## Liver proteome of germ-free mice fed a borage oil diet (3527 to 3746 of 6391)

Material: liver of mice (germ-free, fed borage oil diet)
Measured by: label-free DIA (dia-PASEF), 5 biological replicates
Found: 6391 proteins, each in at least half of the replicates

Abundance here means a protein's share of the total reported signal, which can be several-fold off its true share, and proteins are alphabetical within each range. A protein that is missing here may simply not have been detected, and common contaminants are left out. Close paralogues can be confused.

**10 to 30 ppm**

| gene | name |
| --- | --- |
| Aak1 | AP2-associated protein kinase 1 |
| Aasdhppt | L-aminoadipate-semialdehyde dehydrogenase-phosphopantetheinyl transferase |
| Abcb7 | Iron-sulfur clusters transporter ABCB7, mitochondrial |
| Abhd15 | Protein ABHD15 |
| Actr10 | Actin-related protein 10 |
| Adam17 | Disintegrin and metalloproteinase domain-containing protein 17 |
| Add1 | Alpha-adducin |
| Adipoq | Adiponectin |
| Afg3l2 | Mitochondrial inner membrane m-AAA protease component AFG3L2 |
| Agk | Acylglycerol kinase, mitochondrial |
| Ago1 | Protein argonaute-1 |
| Ahcyl2 | Putative adenosylhomocysteinase 3 |
| Akap9 | A-kinase anchor protein 9 |
| Ankrd28 | Serine/threonine-protein phosphatase 6 regulatory ankyrin repeat subunit A |
| Ankzf1 | tRNA endonuclease ANKZF1 |
| Arhgap1 | Rho GTPase-activating protein 1 |
| Arhgap5 | Rho GTPase-activating protein 5 |
| Arl6ip5 | PRA1 family protein 3 |
| Atg16l1 | Autophagy-related protein 16-1 |
| Atg5 | Autophagy protein 5 |
| Azi2 | 5-azacytidine-induced protein 2 |
| B4galt1 | Beta-1,4-galactosyltransferase 1 |
| Bag4 | BAG family molecular chaperone regulator 4 |
| Bcap29 | B-cell receptor-associated protein 29 |
| Bcar3 | Breast cancer anti-estrogen resistance protein 3 homolog |
| Bckdk | Branched-chain alpha-ketoacid dehydrogenase kinase |
| Bco2 | Carotenoid-cleaving dioxygenase, mitochondrial |
| Bdh2 | Dehydrogenase/reductase SDR family member 6 |
| Bid | BH3-interacting domain death agonist |
| Brox | BRO1 domain-containing protein BROX |
| Bst2 | Bone marrow stromal antigen 2 |
| C2cd2l | Phospholipid transfer protein C2CD2L |
| C9 | Complement component C9 |
| Camk1 | Calcium/calmodulin-dependent protein kinase type 1 |
| Ccdc50 | Coiled-coil domain-containing protein 50 |
| Cd74 | H-2 class II histocompatibility antigen gamma chain |
| Cd81 | CD81 antigen |
| Cdc123 | Translation initiation factor eIF2 assembly protein |
| Cdh13 | Cadherin-13 |
| Cdk4 | Cyclin-dependent kinase 4 |
| Ceacam1 | Cell adhesion molecule CEACAM1 |
| Chmp6 | Charged multivesicular body protein 6 |
| Clca3a1 | Calcium-activated chloride channel regulator 3A-1 |
| Cnot11 | CCR4-NOT transcription complex subunit 11 |
| Cpeb2 | Cytoplasmic polyadenylation element-binding protein 2 |
| Cpn1 | Carboxypeptidase N catalytic chain |
| Cpsf6 | Cleavage and polyadenylation specificity factor subunit 6 |
| Crbn | Protein cereblon |
| Creld1 | Protein disulfide isomerase Creld1 |
| Csnk1d | Casein kinase I isoform delta |
| Cstf3 | Cleavage stimulation factor subunit 3 |
| Ctu2 | Cytoplasmic tRNA 2-thiolation protein 2 |
| Dcaf1 | DDB1- and CUL4-associated factor 1 |
| Dcaf13 | DDB1- and CUL4-associated factor 13 |
| Ddx28 | Probable ATP-dependent RNA helicase DDX28 |
| Dennd10 | DENN domain-containing protein 10 |
| Dhrs3 | Short-chain dehydrogenase/reductase 3 |
| Dhx30 | ATP-dependent RNA helicase DHX30 |
| Dio1 | Type I iodothyronine deiodinase |
| Dis3l | DIS3-like exonuclease 1 |
| Dlgap4 | Disks large-associated protein 4 |
| Dnaaf10 | Dynein axonemal assembly factor 10 |
| Egln1 | Egl nine homolog 1 |
| Eif4ebp1 | Eukaryotic translation initiation factor 4E-binding protein 1 |
| Eri3 | ERI1 exoribonuclease 3 |
| Exosc5 | Exosome complex component RRP46 |
| Exosc6 | Exosome complex component MTR3 |
| Fam210b | Protein FAM210B, mitochondrial |
| Fbxo3 | F-box only protein 3 |
| Fbxo38 | F-box only protein 38 |
| Fip1l1 | Pre-mRNA 3'-end-processing factor FIP1 |
| Flot2 | Flotillin-2 |
| Fpgs | Folylpolyglutamate synthase, mitochondrial |
| Fuca1 | Tissue alpha-L-fucosidase |
| Gcc1 | GRIP and coiled-coil domain-containing protein 1 |
| Gfra1 | GDNF family receptor alpha-1 |
| Gimd1 | GTPase IMAP family member GIMD1 |
| Gnb4 | Guanine nucleotide-binding protein subunit beta-4 |
| Gnl1 | Guanine nucleotide-binding protein-like 1 |
| Golga5 | Golgin subfamily A member 5 |
| Hars2 | Histidine--tRNA ligase, mitochondrial |
| Hccs | Holocytochrome c-type synthase |
| Hdac6 | Protein deacetylase HDAC6 |
| Herc4 | Probable E3 ubiquitin-protein ligase HERC4 |
| Hm13 | Signal peptide peptidase |
| Hnf1b | Hepatocyte nuclear factor 1-beta |
| Hpn | Serine protease hepsin |
| Igfbp2 | Insulin-like growth factor-binding protein 2 |
| Ipo11 | Importin-11 |
| Ipo8 | Importin-8 |
| Itm2b | Integral membrane protein 2B |
| Iws1 | Protein IWS1 homolog |
| Kiaa1671 | Uncharacterized protein KIAA1671 |
| Klc2 | Kinesin light chain 2 |
| Kti12 | Protein KTI12 homolog |
| Lama4 | Laminin subunit alpha-4 |
| Llgl2 | LLGL scribble cell polarity complex component 2 |
| Ltn1 | E3 ubiquitin-protein ligase listerin |
| Lztfl1 | Leucine zipper transcription factor-like protein 1 |
| Map1s | Microtubule-associated protein 1S |
| Map2k6 | Dual specificity mitogen-activated protein kinase kinase 6 |
| Mapkap1 | Target of rapamycin complex 2 subunit MAPKAP1 |
| Mettl2 | tRNA N(3)-cytidine methyltransferase METTL2 |
| Mfap1a/Mfap1b | Microfibrillar-associated protein 1A |
| Micu1 | Calcium uptake protein 1, mitochondrial |
| Mid1ip1 | Mid1-interacting protein 1 |
| Mmab | Corrinoid adenosyltransferase MMAB |
| Mon1a | Vacuolar fusion protein MON1 homolog A |
| Morf4l1 | Mortality factor 4-like protein 1 |
| Mrpl58 | Large ribosomal subunit protein mL62 |
| Mterf2 | Transcription termination factor 2, mitochondrial |
| Mtnd4 | NADH-ubiquinone oxidoreductase chain 4 |
| Mtrf1l | Peptide chain release factor 1-like, mitochondrial |
| Naa40 | N-alpha-acetyltransferase 40 |
| Nat10 | RNA cytidine acetyltransferase |
| Nat8f1 | N-acetyltransferase 8F1 |
| Ncald | Neurocalcin-delta |
| Ndufaf5 | Arginine-hydroxylase NDUFAF5, mitochondrial |
| Neo1 | Neogenin |
| Niban1 | Protein Niban 1 |
| Nudt14 | Uridine diphosphate glucose pyrophosphatase NUDT14 |
| Nudt16l1 | Tudor-interacting repair regulator protein |
| Oga | Protein O-GlcNAcase |
| Ogn | Mimecan |
| Orm2 | Alpha-1-acid glycoprotein 2 |
| Otud4 | OTU domain-containing protein 4 |
| Pakap | PALM2-AKAP2 fusion protein |
| Parp14 | Protein mono-ADP-ribosyltransferase PARP14 |
| Pcna | Proliferating cell nuclear antigen |
| Pde2a | cGMP-dependent 3',5'-cyclic phosphodiesterase |
| Pdk1 | [Pyruvate dehydrogenase (acetyl-transferring)] kinase isozyme 1, mitochondrial |
| Pex39 | Peroxisomal biogenesis factor 39 |
| Pfdn6 | Prefoldin subunit 6 |
| Pgap1 | GPI inositol-deacylase |
| Pgm5 | Phosphoglucomutase-like protein 5 |
| Phax | Phosphorylated adapter RNA export protein |
| Pik3c3 | Phosphatidylinositol 3-kinase catalytic subunit type 3 |
| Pip4k2b | Phosphatidylinositol 5-phosphate 4-kinase type-2 beta |
| Pip4k2c | Phosphatidylinositol 5-phosphate 4-kinase type-2 gamma |
| Pkp4 | Plakophilin-4 |
| Plekha7 | Pleckstrin homology domain-containing family A member 7 |
| Plrg1 | Pleiotropic regulator 1 |
| Polr2h | DNA-directed RNA polymerases I, II, and III subunit RPABC3 |
| Ppfibp2 | Liprin-beta-2 |
| Ppie | Peptidyl-prolyl cis-trans isomerase E |
| Ppip5k2 | Inositol hexakisphosphate and diphosphoinositol-pentakisphosphate kinase 2 |
| Ppp1r12a | Protein phosphatase 1 regulatory subunit 12A |
| Ppp1r12c | Protein phosphatase 1 regulatory subunit 12C |
| Ppp1r2 | Protein phosphatase inhibitor 2 |
| Ppp2r2d | Serine/threonine-protein phosphatase 2A 55 kDa regulatory subunit B delta isoform |
| Prmt5 | Protein arginine N-methyltransferase 5 |
| Prorp | Mitochondrial ribonuclease P catalytic subunit |
| Prp4k | Serine/threonine-protein kinase PRP4 homolog |
| Prrc2c | Protein PRRC2C |
| Ptprf | Receptor-type tyrosine-protein phosphatase F |
| Ptrh1 | Probable peptidyl-tRNA hydrolase |
| Pus1 | Pseudouridylate synthase 1 homolog |
| Pus10 | tRNA pseudouridine synthase Pus10 |
| Q9D937 | Uncharacterized protein C11orf98 homolog |
| Qtrt2 | Queuine tRNA-ribosyltransferase accessory subunit 2 |
| Rab22a | Ras-related protein Rab-22A |
| Rabep2 | Rab GTPase-binding effector protein 2 |
| Reps1 | RalBP1-associated Eps domain-containing protein 1 |
| Rfc1 | Replication factor C subunit 1 |
| Riox2 | Ribosomal oxygenase 2 |
| Rnf115 | E3 ubiquitin-protein ligase RNF115 |
| Rnf126 | E3 ubiquitin-protein ligase RNF126 |
| Rnf213 | E3 ubiquitin-protein ligase RNF213 |
| Rragc | Ras-related GTP-binding protein C |
| RtcA | RNA 3'-terminal phosphate cyclase |
| Rufy1 | RUN and FYVE domain-containing protein 1 |
| S100a4 | Protein S100-A4 |
| Sco2 | Protein SCO2 homolog, mitochondrial |
| Sdr42e1 | Short-chain dehydrogenase/reductase family 42E member 1 |
| Sel1l | Protein sel-1 homolog 1 |
| Serpina3n | Serine protease inhibitor A3N |
| Shroom2 | Protein Shroom2 |
| Shtn1 | Shootin-1 |
| Slc25a45 | Solute carrier family 25 member 45 |
| Slc29a1 | Equilibrative nucleoside transporter 1 |
| Slc38a3 | Sodium-coupled neutral amino acid transporter 3 |
| Slco2b1 | Solute carrier organic anion transporter family member 2B1 |
| Sp1 | Transcription factor Sp1 |
| Spg7 | Mitochondrial inner membrane m-AAA protease component paraplegin |
| Stambp | STAM-binding protein |
| Stk38l | Serine/threonine-protein kinase 38-like |
| Stx4 | Syntaxin-4 |
| Stx5 | Syntaxin-5 |
| Stxbp1 | Syntaxin-binding protein 1 |
| Sympk | Symplekin |
| Szt2 | KICSTOR complex protein SZT2 |
| Tax1bp3 | Tax1-binding protein 3 |
| Thoc3 | THO complex subunit 3 |
| Tmed5 | Transmembrane emp24 domain-containing protein 5 |
| Tmem106b | Transmembrane protein 106B |
| Tmf1 | TATA element modulatory factor |
| Tomm5 | Mitochondrial import receptor subunit TOM5 homolog |
| Tor1a | Torsin-1A |
| Tor1aip2 | Torsin-1A-interacting protein 2 |
| Trappc1 | Trafficking protein particle complex subunit 1 |
| Trim65 | E3 ubiquitin-protein ligase TRIM65 |
| Trmt10c | tRNA methyltransferase 10 homolog C |
| Trmt11 | tRNA (guanine(10)-N(2))-methyltransferase TRMT11 |
| Tstd3 | Thiosulfate sulfurtransferase/rhodanese-like domain-containing protein 3 |
| Txlng | Gamma-taxilin |
| Ube2j2 | Ubiquitin-conjugating enzyme E2 J2 |
| Ube2l6 | Ubiquitin/ISG15-conjugating enzyme E2 L6 |
| Ubl7 | Ubiquitin-like protein 7 |
| Ufm1 | Ubiquitin-fold modifier 1 |
| Upf2 | Regulator of nonsense transcripts 2 |
| Uros | Uroporphyrinogen-III synthase |
| Wdr45 | WD repeat domain phosphoinositide-interacting protein 4 |
| Wdr77 | Methylosome protein WDR77 |
| Wnk1 | Serine/threonine-protein kinase WNK1 |
| Yrdc | Threonylcarbamoyl-AMP synthase |
| Zc3hc1 | Zinc finger C3HC-type protein 1 |
| Zfpl1 | Zinc finger protein-like 1 |
| Zfr | Zinc finger RNA-binding protein |
| Zfyve19 | Abscission/NoCut checkpoint regulator |
| Zw10 | Centromere/kinetochore protein zw10 homolog |